## NAE 20:0

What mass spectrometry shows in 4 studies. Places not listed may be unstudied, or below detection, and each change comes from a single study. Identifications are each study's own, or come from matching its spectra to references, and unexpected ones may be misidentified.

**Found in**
whole body (Haemonchus contortus); 1 study
blood serum (Mus musculus); 1 study
lung (Mus musculus); 1 study
liver (Mus musculus); 1 study
brain (Mus musculus); 1 study